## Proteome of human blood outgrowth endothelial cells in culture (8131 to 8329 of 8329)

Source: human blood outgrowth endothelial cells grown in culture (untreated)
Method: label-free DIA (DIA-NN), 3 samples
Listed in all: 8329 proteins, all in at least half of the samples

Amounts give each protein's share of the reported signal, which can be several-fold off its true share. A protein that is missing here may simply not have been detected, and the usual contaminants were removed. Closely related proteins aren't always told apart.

8131. PPP1R3B, Protein phosphatase 1 regulatory subunit 3B [Q86XI6]  0.78 ppm, detected in 2 of 3
8132. ADAMTS12, A disintegrin and metalloproteinase with thrombospondin motifs 12 [P58397]  0.78 ppm
8133. RNF6, E3 ubiquitin-protein ligase RNF6 [Q9Y252]  0.78 ppm
8134. PARD3B, Partitioning defective 3 homolog B [Q8TEW8]  0.77 ppm
8135. LIMS2, LIM and senescent cell antigen-like-containing domain protein 2 [Q7Z4I7]  0.77 ppm, detected in 2 of 3
8136. TNIP2, TNFAIP3-interacting protein 2 [Q8NFZ5]  0.77 ppm, detected in 2 of 3
8137. BARGIN/SH3BP1, Bargin [Q6ZT62]  0.77 ppm, detected in 2 of 3
8138. TLR3, Toll-like receptor 3 [O15455]  0.77 ppm, detected in 2 of 3
8139. TBC1D25, TBC1 domain family member 25 [Q3MII6]  0.77 ppm
8140. ZNF358, Zinc finger protein 358 [Q9NW07]  0.77 ppm
8141. WHR1, Winged helix repair factor 1 [P49842]  0.77 ppm, detected in 2 of 3
8142. NR2F6, Nuclear receptor subfamily 2 group F member 6 [P10588]  0.76 ppm, detected in 2 of 3
8143. FKBPL, FK506-binding protein-like [Q9UIM3]  0.76 ppm
8144. TYW3, tRNA wybutosine-synthesizing protein 3 homolog [Q6IPR3]  0.76 ppm
8145. FBXO6, F-box only protein 6 [Q9NRD1]  0.76 ppm, detected in 2 of 3
8146. NIBAN1, Protein Niban 1 [Q9BZQ8]  0.76 ppm
8147. TYSND1, Peroxisomal leader peptide-processing protease [Q2T9J0]  0.76 ppm
8148. DHRS9, Dehydrogenase/reductase SDR family member 9 [Q9BPW9]  0.76 ppm, detected in 2 of 3
8149. COA1, Cytochrome c oxidase assembly factor 1 homolog [Q9GZY4]  0.75 ppm
8150. A4GALT, Lactosylceramide 4-alpha-galactosyltransferase [Q9NPC4]  0.75 ppm, detected in 2 of 3
8151. ZMYM1, Zinc finger MYM-type protein 1 [Q5SVZ6]  0.75 ppm
8152. ADCK5, Uncharacterized aarF domain-containing protein kinase 5 [Q3MIX3]  0.74 ppm, detected in 2 of 3
8153. TOB2, Protein Tob2 [Q14106]  0.73 ppm
8154. EEIG1, Early estrogen-induced gene 1 protein [Q5T9C2]  0.73 ppm, detected in 2 of 3
8155. KAT5, Histone acetyltransferase KAT5 [Q92993]  0.73 ppm, detected in 2 of 3
8156. USP42, Ubiquitin carboxyl-terminal hydrolase 42 [Q9H9J4]  0.73 ppm
8157. GATAD1, GATA zinc finger domain-containing protein 1 [Q8WUU5]  0.73 ppm
8158. MFSD14B, Hippocampus abundant transcript-like protein 1 [Q5SR56]  0.73 ppm, detected in 2 of 3
8159. GON4L/YY1AP1, GON-4-like protein [Q3T8J9]  0.73 ppm, detected in 2 of 3
8160. RCAN1, Calcipressin-1 [P53805]  0.72 ppm, detected in 2 of 3
8161. SAMTOR, S-adenosylmethionine sensor upstream of mTORC1 [Q1RMZ1]  0.72 ppm
8162. TNFRSF14, Tumor necrosis factor receptor superfamily member 14 [Q92956]  0.72 ppm, detected in 2 of 3
8163. HELLS, Lymphoid-specific helicase [Q9NRZ9]  0.72 ppm, detected in 2 of 3
8164. TNFRSF21, Tumor necrosis factor receptor superfamily member 21 [O75509]  0.72 ppm, detected in 2 of 3
8165. SLC67A1, Solute carrier family 67 member A1 [Q96BI1]  0.71 ppm, detected in 2 of 3
8166. STEAP1, STEAP1 protein [Q9UHE8]  0.71 ppm, detected in 2 of 3
8167. KLF6, Krueppel-like factor 6 [Q99612]  0.71 ppm, detected in 2 of 3
8168. TOPORS, E3 ubiquitin-protein ligase Topors [Q9NS56]  0.71 ppm
8169. HMGXB4, HMG domain-containing protein 4 [Q9UGU5]  0.71 ppm, detected in 2 of 3
8170. PDE10A, cAMP and cAMP-inhibited cGMP 3',5'-cyclic phosphodiesterase 10A [Q9Y233]  0.7 ppm, detected in 2 of 3
8171. TRMT13, tRNA:m(4)X modification enzyme TRM13 homolog [Q9NUP7]  0.7 ppm, detected in 2 of 3
8172. BLM, RecQ-like DNA helicase BLM [P54132]  0.69 ppm, detected in 2 of 3
8173. C15orf39, Uncharacterized protein C15orf39 [Q6ZRI6]  0.69 ppm
8174. ZNF771, Zinc finger protein 771 [Q7L3S4]  0.69 ppm, detected in 2 of 3
8175. SLC22A4, Solute carrier family 22 member 4 [Q9H015]  0.69 ppm, detected in 2 of 3
8176. LMBRD2, G-protein coupled receptor-associated protein LMBRD2 [Q68DH5]  0.69 ppm, detected in 2 of 3
8177. IFT46, Intraflagellar transport protein 46 homolog [Q9NQC8]  0.69 ppm
8178. KCTD2, BTB/POZ domain-containing protein KCTD2 [Q14681]  0.69 ppm
8179. PLEKHA2, Pleckstrin homology domain-containing family A member 2 [Q9HB19]  0.69 ppm, detected in 2 of 3
8180. ZNF276, Zinc finger protein 276 [Q8N554]  0.67 ppm
8181. ZNF131, Zinc finger protein 131 [P52739]  0.67 ppm, detected in 2 of 3
8182. SNCAIP, Synphilin-1 [Q9Y6H5]  0.67 ppm, detected in 2 of 3
8183. ACAP3, Arf-GAP with coiled-coil, ANK repeat and PH domain-containing protein 3 [Q96P50]  0.67 ppm
8184. JOSD1, Josephin-1 [Q15040]  0.66 ppm, detected in 2 of 3
8185. ZSCAN26, Zinc finger and SCAN domain-containing protein 26 [Q16670]  0.66 ppm, detected in 2 of 3
8186. BCL6B, B-cell CLL/lymphoma 6 member B protein [Q8N143]  0.66 ppm
8187. STARD4, StAR-related lipid transfer protein 4 [Q96DR4]  0.66 ppm, detected in 2 of 3
8188. LCMT2, tRNA wybutosine-synthesizing protein 4 [O60294]  0.66 ppm
8189. PANK3, Pantothenate kinase 3 [Q9H999]  0.65 ppm
8190. RNF141, RING finger protein 141 [Q8WVD5]  0.65 ppm
8191. HOXA5, Homeobox protein Hox-A5 [P20719]  0.65 ppm
8192. ZNF791, Zinc finger protein 791 [Q3KP31]  0.64 ppm
8193. RNF135, E3 ubiquitin-protein ligase RNF135 [Q8IUD6]  0.64 ppm
8194. BRMS1L, Breast cancer metastasis-suppressor 1-like protein [Q5PSV4]  0.63 ppm, detected in 2 of 3
8195. HSPBAP1, HSPB1-associated protein 1 [Q96EW2]  0.63 ppm, detected in 2 of 3
8196. SFXN5, Sideroflexin-5 [Q8TD22]  0.62 ppm, detected in 2 of 3
8197. WDSUB1, WD repeat, SAM and U-box domain-containing protein 1 [Q8N9V3]  0.62 ppm, detected in 2 of 3
8198. NUF2, Kinetochore protein Nuf2 [Q9BZD4]  0.62 ppm, detected in 2 of 3
8199. OAF, Out at first protein homolog [Q86UD1]  0.61 ppm, detected in 2 of 3
8200. EFNB3, Ephrin-B3 [Q15768]  0.61 ppm, detected in 2 of 3
8201. ANKRD49, Ankyrin repeat domain-containing protein 49 [Q8WVL7]  0.61 ppm, detected in 2 of 3
8202. DMAC1, Distal membrane-arm assembly complex protein 1 [Q96GE9]  0.61 ppm, detected in 2 of 3
8203. RCBTB2, RCC1 and BTB domain-containing protein 2 [O95199]  0.61 ppm
8204. CEP78, Centrosomal protein of 78 kDa [Q5JTW2]  0.61 ppm
8205. TRAF3IP1, TRAF3-interacting protein 1 [Q8TDR0]  0.61 ppm, detected in 2 of 3
8206. MMP10, Stromelysin-2 [P09238]  0.61 ppm
8207. OTUD1, OTU domain-containing protein 1 [Q5VV17]  0.61 ppm, detected in 2 of 3
8208. ZBTB11, Zinc finger and BTB domain-containing protein 11 [O95625]  0.6 ppm, detected in 2 of 3
8209. CDKN2B, Cyclin-dependent kinase 4 inhibitor B [P42772]  0.6 ppm
8210. USP35, Ubiquitin carboxyl-terminal hydrolase 35 [Q9P2H5]  0.6 ppm, detected in 2 of 3
8211. CEP89, Centrosomal protein of 89 kDa [Q96ST8]  0.6 ppm
8212. MTG2, Mitochondrial ribosome-associated GTPase 2 [Q9H4K7]  0.59 ppm, detected in 2 of 3
8213. TIFA, TRAF-interacting protein with FHA domain-containing protein A [Q96CG3]  0.59 ppm, detected in 2 of 3
8214. MLLT6, Protein AF-17 [P55198]  0.59 ppm, detected in 2 of 3
8215. TXNDC16, Thioredoxin domain-containing protein 16 [Q9P2K2]  0.58 ppm, detected in 2 of 3
8216. KIF15, Kinesin-like protein KIF15 [Q9NS87]  0.58 ppm, detected in 2 of 3
8217. FIZ1, Flt3-interacting zinc finger protein 1 [Q96SL8]  0.58 ppm, detected in 2 of 3
8218. ST3GAL4, CMP-N-acetylneuraminate-beta-galactosamide-alpha-2,3-sialyltransferase 4 [Q11206]  0.57 ppm, detected in 2 of 3
8219. ZNF217, Zinc finger protein 217 [O75362]  0.57 ppm
8220. KCTD18, BTB/POZ domain-containing protein KCTD18 [Q6PI47]  0.57 ppm, detected in 2 of 3
8221. PLXNB3, Plexin-B3 [Q9ULL4]  0.57 ppm
8222. DENND5B, DENN domain-containing protein 5B [Q6ZUT9]  0.57 ppm
8223. SMUG1, Single-strand selective monofunctional uracil DNA glycosylase [Q53HV7]  0.57 ppm, detected in 2 of 3
8224. IFT80, Intraflagellar transport protein 80 homolog [Q9P2H3]  0.57 ppm, detected in 2 of 3
8225. DYNC2LI1, Cytoplasmic dynein 2 light intermediate chain 1 [Q8TCX1]  0.56 ppm, detected in 2 of 3
8226. SMIM11, Small integral membrane protein 11 [P58511]  0.56 ppm
8227. ZBTB7B, Zinc finger and BTB domain-containing protein 7B [O15156]  0.56 ppm
8228. PPP1R35, Protein phosphatase 1 regulatory subunit 35 [Q8TAP8]  0.55 ppm, detected in 2 of 3
8229. ZFHX3, Zinc finger homeobox protein 3 [Q15911]  0.55 ppm
8230. SENP5, Sentrin-specific protease 5 [Q96HI0]  0.55 ppm, detected in 2 of 3
8231. TMEM143, Transmembrane protein 143 [Q96AN5]  0.55 ppm, detected in 2 of 3
8232. KCTD20, BTB/POZ domain-containing protein KCTD20 [Q7Z5Y7]  0.54 ppm, detected in 2 of 3
8233. LYRM1, LYR motif-containing protein 1 [O43325]  0.54 ppm, detected in 2 of 3
8234. BRMS1, Breast cancer metastasis-suppressor 1 [Q9HCU9]  0.54 ppm, detected in 2 of 3
8235. TLE4, Transducin-like enhancer protein 4 [Q04727]  0.54 ppm, detected in 2 of 3
8236. UVSSA, UV-stimulated scaffold protein A [Q2YD98]  0.53 ppm, detected in 2 of 3
8237. HPS1, BLOC-3 complex member HPS1 [Q92902]  0.53 ppm
8238. MID2, Probable E3 ubiquitin-protein ligase MID2 [Q9UJV3]  0.53 ppm
8239. BTBD1, BTB/POZ domain-containing protein 1 [Q9H0C5]  0.53 ppm
8240. DEAF1, Deformed epidermal autoregulatory factor 1 homolog [O75398]  0.53 ppm, detected in 2 of 3
8241. ASXL1, Polycomb group protein ASXL1 [Q8IXJ9]  0.53 ppm
8242. CEBPB, CCAAT/enhancer-binding protein beta [P17676]  0.53 ppm, detected in 2 of 3
8243. NDFIP2, NEDD4 family-interacting protein 2 [Q9NV92]  0.52 ppm, detected in 2 of 3
8244. ZNF292, Zinc finger protein 292 [O60281]  0.52 ppm, detected in 2 of 3
8245. CPE, Carboxypeptidase E [P16870]  0.52 ppm, detected in 2 of 3
8246. DISC1, Disrupted in schizophrenia 1 protein [Q9NRI5]  0.52 ppm, detected in 2 of 3
8247. NFIL3, Nuclear factor interleukin-3-regulated protein [Q16649]  0.51 ppm, detected in 2 of 3
8248. ADAMTS9, A disintegrin and metalloproteinase with thrombospondin motifs 9 [Q9P2N4]  0.51 ppm, detected in 2 of 3
8249. ZBTB9, Zinc finger and BTB domain-containing protein 9 [Q96C00]  0.51 ppm, detected in 2 of 3
8250. SOWAHC, Ankyrin repeat domain-containing protein SOWAHC [Q53LP3]  0.51 ppm, detected in 2 of 3
8251. ELFN1, Protein ELFN1 [P0C7U0]  0.5 ppm, detected in 2 of 3
8252. TNRC18, Trinucleotide repeat-containing gene 18 protein [O15417]  0.5 ppm, detected in 2 of 3
8253. BCL2L11, Bcl-2-like protein 11 [O43521]  0.5 ppm, detected in 2 of 3
8254. PAPLN, Papilin [O95428]  0.5 ppm
8255. USP18, Ubl carboxyl-terminal hydrolase 18 [Q9UMW8]  0.5 ppm, detected in 2 of 3
8256. DSCC1, Sister chromatid cohesion protein DCC1 [Q9BVC3]  0.5 ppm, detected in 2 of 3
8257. TRIM68, E3 ubiquitin-protein ligase TRIM68 [Q6AZZ1]  0.49 ppm, detected in 2 of 3
8258. TSEN54, tRNA-splicing endonuclease subunit Sen54 [Q7Z6J9]  0.48 ppm, detected in 2 of 3
8259. NPHP4, Nephrocystin-4 [O75161]  0.48 ppm, detected in 2 of 3
8260. DALRD3, DALR anticodon-binding domain-containing protein 3 [Q5D0E6]  0.48 ppm
8261. CCDC82, Coiled-coil domain-containing protein 82 [Q8N4S0]  0.48 ppm, detected in 2 of 3
8262. ZFPM2, Zinc finger protein ZFPM2 [Q8WW38]  0.47 ppm, detected in 2 of 3
8263. ZBED6, Zinc finger BED domain-containing protein 6 [P86452]  0.47 ppm, detected in 2 of 3
8264. REX1BD, Required for excision 1-B domain-containing protein [Q96EN9]  0.47 ppm, detected in 2 of 3
8265. TERF1, Telomeric repeat-binding factor 1 [P54274]  0.45 ppm, detected in 2 of 3
8266. DTWD1, tRNA-uridine aminocarboxypropyltransferase 1 [Q8N5C7]  0.45 ppm, detected in 2 of 3
8267. FOXO3, Forkhead box protein O3 [O43524]  0.45 ppm, detected in 2 of 3
8268. CAMKK1, Calcium/calmodulin-dependent protein kinase kinase 1 [Q8N5S9]  0.45 ppm, detected in 2 of 3
8269. ZNF195, Zinc finger protein 195 [O14628]  0.44 ppm, detected in 2 of 3
8270. TRAF5, TNF receptor-associated factor 5 [O00463]  0.44 ppm
8271. ADCY7, Adenylate cyclase type 7 [P51828]  0.44 ppm, detected in 2 of 3
8272. PCLAF, PCNA-associated factor [Q15004]  0.43 ppm, detected in 2 of 3
8273. GATA3, Trans-acting T-cell-specific transcription factor GATA-3 [P23771]  0.43 ppm, detected in 2 of 3
8274. ZNF280D, Zinc finger protein 280D [Q6N043]  0.42 ppm, detected in 2 of 3
8275. RTTN, Rotatin [Q86VV8]  0.42 ppm, detected in 2 of 3
8276. CRISPLD1, Cysteine-rich secretory protein LCCL domain-containing 1 [Q9H336]  0.41 ppm, detected in 2 of 3
8277. IFT43, Intraflagellar transport protein 43 homolog [Q96FT9]  0.41 ppm, detected in 2 of 3
8278. ZNF654, Zinc finger protein 654 [Q8IZM8]  0.41 ppm, detected in 2 of 3
8279. SLC43A2, Large neutral amino acids transporter small subunit 4 [Q8N370]  0.41 ppm, detected in 2 of 3
8280. SUSD1, Sushi domain-containing protein 1 [Q6UWL2]  0.41 ppm, detected in 2 of 3
8281. MLLT10, Protein AF-10 [P55197]  0.4 ppm
8282. ABCA2, ATP-binding cassette sub-family A member 2 [Q9BZC7]  0.4 ppm, detected in 2 of 3
8283. TAF1C, TATA box-binding protein-associated factor RNA polymerase I subunit C [Q15572]  0.4 ppm, detected in 2 of 3
8284. ZZZ3, ZZ-type zinc finger-containing protein 3 [Q8IYH5]  0.39 ppm, detected in 2 of 3
8285. UBOX5, RING finger protein 37 [O94941]  0.39 ppm, detected in 2 of 3
8286. CBX4, E3 SUMO-protein ligase CBX4 [O00257]  0.39 ppm, detected in 2 of 3
8287. IFRD1, Interferon-related developmental regulator 1 [O00458]  0.39 ppm, detected in 2 of 3
8288. RENBP, N-acylglucosamine 2-epimerase [P51606]  0.38 ppm, detected in 2 of 3
8289. SLC25A26, Mitochondrial S-adenosylmethionine carrier protein [Q70HW3]  0.38 ppm, detected in 2 of 3
8290. MTF2, Metal-response element-binding transcription factor 2 [Q9Y483]  0.37 ppm, detected in 2 of 3
8291. CHST3, Carbohydrate sulfotransferase 3 [Q7LGC8]  0.37 ppm, detected in 2 of 3
8292. CFAP97, Cilia- and flagella-associated protein 97 [Q9P2B7]  0.37 ppm, detected in 2 of 3
8293. CRCP, DNA-directed RNA polymerase III subunit RPC9 [O75575]  0.36 ppm, detected in 2 of 3
8294. EPS8L1, Epidermal growth factor receptor kinase substrate 8-like protein 1 [Q8TE68]  0.36 ppm, detected in 2 of 3
8295. NAB1, NGFI-A-binding protein 1 [Q13506]  0.36 ppm, detected in 2 of 3
8296. COQ2, 4-hydroxybenzoate polyprenyltransferase, mitochondrial [Q96H96]  0.34 ppm, detected in 2 of 3
8297. TMEM62, Transmembrane protein 62 [Q0P6H9]  0.34 ppm
8298. PDE4B, 3',5'-cyclic-AMP phosphodiesterase 4B [Q07343]  0.33 ppm, detected in 2 of 3
8299. NCR3LG1, Natural cytotoxicity triggering receptor 3 ligand 1 [Q68D85]  0.33 ppm, detected in 2 of 3
8300. FBLN5, Fibulin-5 [Q9UBX5]  0.33 ppm, detected in 2 of 3
8301. KCNN3, Small conductance calcium-activated potassium channel protein 3 [Q9UGI6]  0.33 ppm, detected in 2 of 3
8302. SEZ6L2, Seizure 6-like protein 2 [Q6UXD5]  0.32 ppm, detected in 2 of 3
8303. RNF144B, E3 ubiquitin-protein ligase RNF144B [Q7Z419]  0.32 ppm, detected in 2 of 3
8304. PTPDC1, Protein tyrosine phosphatase domain-containing protein 1 [A2A3K4]  0.32 ppm, detected in 2 of 3
8305. KITLG, Kit ligand [P21583]  0.32 ppm, detected in 2 of 3
8306. CKAP2, Cytoskeleton-associated protein 2 [Q8WWK9]  0.32 ppm, detected in 2 of 3
8307. LIFR, Leukemia inhibitory factor receptor [P42702]  0.31 ppm, detected in 2 of 3
8308. MCRIP2, MAPK regulated corepressor interacting protein 2 [Q9BUT9]  0.31 ppm, detected in 2 of 3
8309. PTPN18, Tyrosine-protein phosphatase non-receptor type 18 [Q99952]  0.31 ppm, detected in 2 of 3
8310. E2F3, Transcription factor E2F3 [O00716]  0.31 ppm
8311. SMYD2, N-lysine methyltransferase SMYD2 [Q9NRG4]  0.3 ppm, detected in 2 of 3
8312. RSBN1L, Lysine-specific demethylase RSBN1L [Q6PCB5]  0.3 ppm, detected in 2 of 3
8313. IL15RA, Interleukin-15 receptor subunit alpha [Q13261]  0.3 ppm, detected in 2 of 3
8314. ZNF646, Zinc finger protein 646 [O15015]  0.29 ppm, detected in 2 of 3
8315. NGRN, Neugrin [Q9NPE2]  0.29 ppm, detected in 2 of 3
8316. ZFYVE28, Lateral signaling target protein 2 homolog [Q9HCC9]  0.29 ppm
8317. LIN37, Protein lin-37 homolog [Q96GY3]  0.28 ppm, detected in 2 of 3
8318. SMARCD3, SWI/SNF-related matrix-associated actin-dependent regulator of chromatin subfamily D member 3 [Q6STE5]  0.28 ppm, detected in 2 of 3
8319. ADNP2, Activity-dependent neuroprotector homeobox protein 2 [Q6IQ32]  0.27 ppm, detected in 2 of 3
8320. SDC2, Syndecan-2 [P34741]  0.25 ppm, detected in 2 of 3
8321. WBP1L, WW domain binding protein 1-like [Q9NX94]  0.25 ppm, detected in 2 of 3
8322. ZC3H3, Zinc finger CCCH domain-containing protein 3 [Q8IXZ2]  0.24 ppm, detected in 2 of 3
8323. ZNF267, Zinc finger protein 267 [Q14586]  0.24 ppm, detected in 2 of 3
8324. PRKCQ, Protein kinase C theta type [Q04759]  0.24 ppm, detected in 2 of 3
8325. CPXM1, Probable carboxypeptidase X1 [Q96SM3]  0.24 ppm, detected in 2 of 3
8326. IPMK, Inositol polyphosphate multikinase [Q8NFU5]  0.23 ppm, detected in 2 of 3
8327. CSF2RB, Cytokine receptor common subunit beta [P32927]  0.22 ppm, detected in 2 of 3
8328. SNAPC3, snRNA-activating protein complex subunit 3 [Q92966]  0.22 ppm, detected in 2 of 3
8329. POLL, DNA polymerase lambda [Q9UGP5]  0.17 ppm, detected in 2 of 3